Blood outgrowth endothelial cells compared with umbilical vein endothelial cells, human, unstimulated [1-140 of 840]

Blood outgrowth endothelial cells (BOECs) are expanded from circulating progenitors in adult peripheral blood. Human umbilical vein endothelial cells (HUVECs) are isolated from the neonatal umbilical cord. Both are widely used in vitro models of human endothelium, and each line here came from a different donor. Whole-cell proteomes of untreated cultures were compared, with BOECs as the test group.

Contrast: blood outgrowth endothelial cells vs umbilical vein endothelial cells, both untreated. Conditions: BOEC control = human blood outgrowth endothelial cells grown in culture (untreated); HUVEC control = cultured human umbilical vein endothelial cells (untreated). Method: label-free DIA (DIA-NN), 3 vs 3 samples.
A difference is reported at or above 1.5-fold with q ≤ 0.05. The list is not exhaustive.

Of 8285 proteins tested, 434 were higher and 406 lower in “BOEC control” than in “HUVEC control”.

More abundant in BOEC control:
{"gene": "CDKN2A", "name": "Cyclin-dependent kinase inhibitor 2A", "factor": "87×", "same direction in": "3/3"}
{"gene": "HSD17B2", "name": "17-beta-hydroxysteroid dehydrogenase type 2", "factor": "75×", "same direction in": "3/3"}
{"gene": "POSTN", "name": "Periostin", "factor": "46×", "same direction in": "3/3"}
{"gene": "KRT7", "name": "Keratin, type II cytoskeletal 7", "factor": "18×", "same direction in": "3/3"}
{"gene": "ADGRF5", "name": "Adhesion G protein-coupled receptor F5", "factor": "15×", "same direction in": "3/3"}
{"gene": "CTHRC1", "name": "Collagen triple helix repeat-containing protein 1", "factor": "12×", "same direction in": "3/3"}
{"gene": "ANGPTL4", "name": "Angiopoietin-related protein 4", "factor": "12×", "same direction in": "3/3"}
{"gene": "NTN4", "name": "Netrin-4", "factor": "11×", "same direction in": "3/3"}
{"gene": "ALDH1A3", "name": "Retinaldehyde dehydrogenase 3", "factor": "9.5×", "same direction in": "3/3"}
{"gene": "TENM3", "name": "Teneurin-3", "factor": "9.2×", "same direction in": "3/3"}
{"gene": "LOX", "name": "Protein-lysine 6-oxidase", "factor": "9.1×", "same direction in": "3/3"}
{"gene": "ITGA11", "name": "Integrin alpha-11", "factor": "8.5×", "same direction in": "3/3"}
{"gene": "SERPINE2", "name": "Glia-derived nexin", "factor": "8.2×", "same direction in": "3/3"}
{"gene": "PLAU", "name": "Urokinase-type plasminogen activator", "factor": "7.5×", "same direction in": "3/3"}
{"gene": "TAGLN", "name": "Transgelin", "factor": "7.3×", "same direction in": "3/3"}
{"gene": "PDGFB", "name": "Platelet-derived growth factor subunit B", "factor": "7.1×", "same direction in": "3/3"}
{"gene": "IGFBP7", "name": "Insulin-like growth factor-binding protein 7", "factor": "6.9×", "same direction in": "3/3"}
{"gene": "ANXA3", "name": "Annexin A3", "factor": "6.8×", "same direction in": "3/3"}
{"gene": "HAO2", "name": "2-Hydroxyacid oxidase 2", "factor": "6.6×", "same direction in": "2/2"}
{"gene": "KRT19", "name": "Keratin, type I cytoskeletal 19", "factor": "6.1×", "same direction in": "3/3"}
{"gene": "KRT18", "name": "Keratin, type I cytoskeletal 18", "factor": "6×", "same direction in": "3/3"}
{"gene": "SULF2", "name": "Extracellular sulfatase Sulf-2", "factor": "6×", "same direction in": "3/3"}
{"gene": "DNAH8", "name": "Dynein axonemal heavy chain 8", "factor": "5.4×", "same direction in": "3/3"}
{"gene": "KIAA1549L", "name": "UPF0606 protein KIAA1549L", "factor": "5.2×", "same direction in": "3/3"}
{"gene": "EDN1", "name": "Endothelin-1", "factor": "5.1×", "same direction in": "3/3"}
{"gene": "OGFRL1", "name": "Opioid growth factor receptor-like protein 1", "factor": "5×", "same direction in": "3/3"}
{"gene": "PVR", "name": "Poliovirus receptor", "factor": "4.8×", "same direction in": "3/3"}
{"gene": "PDLIM3", "name": "PDZ and LIM domain protein 3", "factor": "4.8×", "same direction in": "3/3"}
{"gene": "HYI", "name": "Putative hydroxypyruvate isomerase", "factor": "4.8×", "same direction in": "3/3"}
{"gene": "THBD", "name": "Thrombomodulin", "factor": "4.7×", "same direction in": "3/3"}
{"gene": "BST1", "name": "ADP-ribosyl cyclase/cyclic ADP-ribose hydrolase 2", "factor": "4.7×", "same direction in": "3/3"}
{"gene": "PITPNM1", "name": "Membrane-associated phosphatidylinositol transfer protein 1", "factor": "4.5×", "same direction in": "3/3"}
{"gene": "NEDD9", "name": "Enhancer of filamentation 1", "factor": "4.5×", "same direction in": "3/3"}
{"gene": "AK4", "name": "Adenylate kinase 4, mitochondrial", "factor": "4.5×", "same direction in": "3/3"}
{"gene": "CCN1", "name": "CCN family member 1", "factor": "4.4×", "same direction in": "3/3"}
{"gene": "FBXO2", "name": "F-box only protein 2", "factor": "4.4×", "same direction in": "2/2"}
{"gene": "RAB3B", "name": "Ras-related protein Rab-3B", "factor": "4.1×", "same direction in": "3/3"}
{"gene": "RGCC", "name": "Regulator of cell cycle RGCC", "factor": "4×", "same direction in": "3/3"}
{"gene": "PRSS23", "name": "Serine protease 23", "factor": "4×", "same direction in": "3/3"}
{"gene": "MICB", "name": "MHC class I polypeptide-related sequence B", "factor": "4×", "same direction in": "3/3"}
{"gene": "ULBP2", "name": "UL16-binding protein 2", "factor": "4×", "same direction in": "3/3"}
{"gene": "SPECC1", "name": "Cytospin-B", "factor": "3.8×", "same direction in": "3/3"}
{"gene": "FILIP1L", "name": "Filamin A-interacting protein 1-like", "factor": "3.8×", "same direction in": "3/3"}
{"gene": "IDS", "name": "Iduronate 2-sulfatase", "factor": "3.6×", "same direction in": "3/3"}
{"gene": "PROS1", "name": "Vitamin K-dependent protein S", "factor": "3.6×", "same direction in": "3/3"}
{"gene": "ENC1", "name": "Ectoderm-neural cortex protein 1", "factor": "3.6×", "same direction in": "3/3"}
{"gene": "PTX3", "name": "Pentraxin-related protein PTX3", "factor": "3.5×", "same direction in": "3/3"}

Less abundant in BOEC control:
{"gene name": "BST2", "name": "Bone marrow stromal antigen 2", "factor": "32×", "same direction in": "2/2"}
{"gene name": "GATA3", "name": "Trans-acting T-cell-specific transcription factor GATA-3", "factor": "8.8×", "same direction in": "2/2"}
{"gene name": "HOXA5", "name": "Homeobox protein Hox-A5", "factor": "7.4×", "same direction in": "3/3"}
{"gene name": "FERMT3", "name": "Fermitin family homolog 3", "factor": "6.6×", "same direction in": "3/3"}
{"gene name": "ADGRA2", "name": "Adhesion G protein-coupled receptor A2", "factor": "5.9×", "same direction in": "3/3"}
{"gene name": "LTBP4", "name": "Latent-transforming growth factor beta-binding protein 4", "factor": "5.6×", "same direction in": "3/3"}
{"gene name": "PDE3A", "name": "cGMP-inhibited 3',5'-cyclic phosphodiesterase 3A", "factor": "5.4×", "same direction in": "3/3"}
{"gene name": "FRY", "name": "Protein furry homolog", "factor": "5.4×", "same direction in": "3/3"}
{"gene name": "H1-1", "name": "Histone H1.1", "factor": "5.4×", "same direction in": "3/3"}
{"gene name": "ZNF740", "name": "Zinc finger protein 740", "factor": "5.2×", "same direction in": "3/3"}
{"gene name": "ITGA10", "name": "Integrin alpha-10", "factor": "5.1×", "same direction in": "3/3"}
{"gene name": "CLDN5", "name": "Claudin-5", "factor": "4.8×", "same direction in": "3/3"}
{"gene name": "SLFN11", "name": "Schlafen family member 11", "factor": "4.5×", "same direction in": "3/3"}
{"gene name": "KCTD16", "name": "BTB/POZ domain-containing protein KCTD16", "factor": "4.3×", "same direction in": "3/3"}
{"gene name": "ELK3", "name": "ETS domain-containing protein Elk-3", "factor": "4.2×", "same direction in": "3/3"}
{"gene name": "PCDH10", "name": "Protocadherin-10", "factor": "4.2×", "same direction in": "2/2"}
{"gene name": "FBLN2", "name": "Fibulin-2", "factor": "4×", "same direction in": "3/3"}
{"gene name": "CEP78", "name": "Centrosomal protein of 78 kDa", "factor": "4×", "same direction in": "3/3"}
{"gene name": "NSD2", "name": "Histone-lysine N-methyltransferase NSD2", "factor": "3.9×", "same direction in": "3/3"}
{"gene name": "FOXP1", "name": "Forkhead box protein P1", "factor": "3.9×", "same direction in": "3/3"}
{"gene name": "NR2F1/NR2F2", "name": "COUP transcription factor 1", "factor": "3.8×", "same direction in": "3/3"}
{"gene name": "EMILIN1", "name": "EMILIN-1", "factor": "3.8×", "same direction in": "3/3"}
{"gene name": "LIN37", "name": "Protein lin-37 homolog", "factor": "3.8×", "same direction in": "2/2"}
{"gene name": "MATN2", "name": "Matrilin-2", "factor": "3.8×", "same direction in": "3/3"}
{"gene name": "ZCCHC3", "name": "Zinc finger CCHC domain-containing protein 3", "factor": "3.6×", "same direction in": "3/3"}
{"gene name": "PTK7", "name": "Inactive tyrosine-protein kinase 7", "factor": "3.3×", "same direction in": "3/3"}
{"gene name": "CARMIL1", "name": "F-actin-uncapping protein LRRC16A", "factor": "3.3×", "same direction in": "3/3"}
{"gene name": "TSPYL5", "name": "Testis-specific Y-encoded-like protein 5", "factor": "3.3×", "same direction in": "3/3"}
{"gene name": "FAM32A", "name": "Protein FAM32A", "factor": "3.2×", "same direction in": "3/3"}
{"gene name": "TLE4", "name": "Transducin-like enhancer protein 4", "factor": "3.2×", "same direction in": "2/2"}
{"gene name": "POLA1", "name": "DNA polymerase alpha catalytic subunit", "factor": "3.2×", "same direction in": "3/3"}
{"gene name": "VGLL4", "name": "Transcription cofactor vestigial-like protein 4", "factor": "3.2×", "same direction in": "3/3"}
{"gene name": "CALCRL", "name": "Calcitonin gene-related peptide type 1 receptor", "factor": "3.1×", "same direction in": "3/3"}
{"gene name": "HECA", "name": "Headcase protein homolog", "factor": "3.1×", "same direction in": "3/3"}
{"gene name": "PIK3C2B", "name": "Phosphatidylinositol 4-phosphate 3-kinase C2 domain-containing subunit beta", "factor": "3.1×", "same direction in": "3/3"}
{"gene name": "GIMAP8", "name": "GTPase IMAP family member 8", "factor": "3.1×", "same direction in": "3/3"}
{"gene name": "RXRA/RXRB", "name": "Retinoic acid receptor RXR-alpha", "factor": "3.1×", "same direction in": "3/3"}
{"gene name": "ADAMTS4", "name": "A disintegrin and metalloproteinase with thrombospondin motifs 4", "factor": "3.1×", "same direction in": "3/3"}
{"gene name": "SPIN1", "name": "Spindlin-1", "factor": "3.1×", "same direction in": "3/3"}
{"gene name": "TXNIP", "name": "Thioredoxin-interacting protein", "factor": "3×", "same direction in": "3/3"}
{"gene name": "TRIP13", "name": "Pachytene checkpoint protein 2 homolog", "factor": "3×", "same direction in": "3/3"}
{"gene name": "ZEB2", "name": "Zinc finger E-box-binding homeobox 2", "factor": "3×", "same direction in": "3/3"}
{"gene name": "HMGN5", "name": "High mobility group nucleosome-binding domain-containing protein 5", "factor": "2.9×", "same direction in": "3/3"}
{"gene name": "POLD3", "name": "DNA polymerase delta subunit 3", "factor": "2.9×", "same direction in": "3/3"}
{"gene name": "LSM2", "name": "U6 snRNA-associated Sm-like protein LSm2", "factor": "2.9×", "same direction in": "3/3"}
{"gene name": "MED11", "name": "Mediator of RNA polymerase II transcription subunit 11", "factor": "2.7×", "same direction in": "3/3"}

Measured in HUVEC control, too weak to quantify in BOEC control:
{"symbol": "GDF3", "name": "Growth/differentiation factor 3", "replicates detected": "3/3"}
{"symbol": "GPR143", "name": "G-protein coupled receptor 143", "replicates detected": "3/3"}
{"symbol": "NAALAD2", "name": "N-acetylated-alpha-linked acidic dipeptidase 2", "replicates detected": "3/3"}
{"symbol": "TUBA8", "name": "Tubulin alpha-8 chain", "replicates detected": "3/3"}
{"symbol": "C1QTNF6", "name": "Complement C1q tumor necrosis factor-related protein 6", "replicates detected": "3/3"}
{"symbol": "CA8", "name": "Carbonic anhydrase-related protein", "replicates detected": "3/3"}
{"symbol": "DCLK1", "name": "Serine/threonine-protein kinase DCLK1", "replicates detected": "3/3"}
{"symbol": "BMPER", "name": "BMP-binding endothelial regulator protein", "replicates detected": "3/3"}
{"symbol": "MAP3K5", "name": "Mitogen-activated protein kinase kinase kinase 5", "replicates detected": "3/3"}
{"symbol": "ACOT11", "name": "Acyl-coenzyme A thioesterase 11", "replicates detected": "3/3"}
{"symbol": "SLC30A3", "name": "Probable proton-coupled zinc antiporter SLC30A3", "replicates detected": "3/3"}
{"symbol": "GUCY1A1", "name": "Guanylate cyclase soluble subunit alpha-1", "replicates detected": "3/3"}
{"symbol": "KLHL26", "name": "Kelch-like protein 26", "replicates detected": "3/3"}
{"symbol": "ACKR3", "name": "Atypical chemokine receptor 3", "replicates detected": "3/3"}
{"symbol": "PLTP", "name": "Phospholipid transfer protein", "replicates detected": "3/3"}
{"symbol": "HOXA11", "name": "Homeobox protein Hox-A11", "replicates detected": "3/3"}
{"symbol": "GZF1", "name": "GDNF-inducible zinc finger protein 1", "replicates detected": "3/3"}
{"symbol": "ACVR1B", "name": "Activin receptor type-1B", "replicates detected": "3/3"}
{"symbol": "PLEKHA4", "name": "Pleckstrin homology domain-containing family A member 4", "replicates detected": "3/3"}
{"symbol": "ELN", "name": "Elastin", "replicates detected": "3/3"}
{"symbol": "SOX13", "name": "Transcription factor SOX-13", "replicates detected": "3/3"}
{"symbol": "FAM78A", "name": "Protein FAM78A", "replicates detected": "3/3"}
{"symbol": "CDKN1C", "name": "Cyclin-dependent kinase inhibitor 1C", "replicates detected": "3/3"}
{"symbol": "SEMA6A", "name": "Semaphorin-6A", "replicates detected": "3/3"}
{"symbol": "BCHE", "name": "Cholinesterase", "replicates detected": "3/3"}
{"symbol": "CEP128", "name": "Centrosomal protein of 128 kDa", "replicates detected": "3/3"}
{"symbol": "RBFA", "name": "Putative ribosome-binding factor A, mitochondrial", "replicates detected": "3/3"}
{"symbol": "GLDC", "name": "Glycine dehydrogenase (decarboxylating), mitochondrial", "replicates detected": "3/3"}
{"symbol": "SFMBT2", "name": "Scm-like with four MBT domains protein 2", "replicates detected": "3/3"}
{"symbol": "FANCD2", "name": "Fanconi anemia group D2 protein", "replicates detected": "3/3"}
{"symbol": "XAF1", "name": "XIAP-associated factor 1", "replicates detected": "3/3"}
{"symbol": "B3GNT8", "name": "UDP-GlcNAc:betaGal beta-1,3-N-acetylglucosaminyltransferase 8", "replicates detected": "3/3"}
{"symbol": "RMI2", "name": "RecQ-mediated genome instability protein 2", "replicates detected": "3/3"}
{"symbol": "CCNC", "name": "Cyclin-C", "replicates detected": "3/3"}
{"symbol": "ACBD7", "name": "Acyl-CoA-binding domain-containing protein 7", "replicates detected": "3/3"}
{"symbol": "KANSL2", "name": "KAT8 regulatory NSL complex subunit 2", "replicates detected": "3/3"}
{"symbol": "GUCY1B1", "name": "Guanylate cyclase soluble subunit beta-1", "replicates detected": "3/3"}
{"symbol": "CGAS", "name": "Cyclic GMP-AMP synthase", "replicates detected": "3/3"}
{"symbol": "ROBO3", "name": "Roundabout homolog 3", "replicates detected": "3/3"}
{"symbol": "ATL1", "name": "Atlastin-1", "replicates detected": "3/3"}
{"symbol": "UBE2Q2", "name": "Ubiquitin-conjugating enzyme E2 Q2", "replicates detected": "3/3"}
{"symbol": "SCUBE3", "name": "Signal peptide, CUB and EGF-like domain-containing protein 3", "replicates detected": "3/3"}
{"symbol": "CENPH", "name": "Centromere protein H", "replicates detected": "3/3"}
{"symbol": "LSAMP", "name": "Limbic system-associated membrane protein", "replicates detected": "3/3"}
{"symbol": "N4BP2", "name": "NEDD4-binding protein 2", "replicates detected": "3/3"}
{"symbol": "RAD18", "name": "E3 ubiquitin-protein ligase RAD18", "replicates detected": "3/3"}
{"symbol": "ELK4", "name": "ETS domain-containing protein Elk-4", "replicates detected": "3/3"}

The cyclin-dependent kinase inhibitor CDKN2A (p16) is strongly higher in BOECs, alongside matrix and mesenchymal-leaning proteins such as periostin, CTHRC1, LOX, transgelin and ITGA11, and the keratins KRT7, KRT18 and KRT19. This fits the long outgrowth and expansion that BOECs undergo, which can bring senescence or partial mesenchymal features. Lower in BOECs are the developmental regulators NR2F1/NR2F2 (COUP transcription factors, not distinguished here), HOXA5 and GATA3 and the junction protein claudin-5, so the list reflects differences in origin, donor age and culture history, not a single controlled factor.